== Exhaled breath volatiles in men who currently smoke versus men who never smoked ==

Breath from healthy adult men who currently smoke and from never-smoking men was analysed directly by proton-transfer-reaction time-of-flight mass spectrometry, which quantifies volatile organic compounds in real time. The panel includes acetone, ethanol, acetaldehyde, isoprene, acetonitrile, phenol, toluene and a few other common breath volatiles.

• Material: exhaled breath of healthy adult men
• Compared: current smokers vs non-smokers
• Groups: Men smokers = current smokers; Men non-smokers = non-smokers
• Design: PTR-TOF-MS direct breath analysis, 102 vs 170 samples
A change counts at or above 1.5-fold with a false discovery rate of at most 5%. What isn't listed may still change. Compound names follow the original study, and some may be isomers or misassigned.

Of 10 compounds compared, 1 was higher and none lower in “Men smokers” than in “Men non-smokers”.

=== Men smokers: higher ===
name	fold
Acetonitrile	2.2x

Acetonitrile rises in smokers. It is a combustion product in tobacco smoke with a long half-life in the body, and it is among the most reliable breath indicators of active smoking. Values are each compound's share of the measured panel, so the rise is in relative share rather than absolute concentration. How recently each participant had smoked is not stated, which may blunt differences in faster-clearing compounds.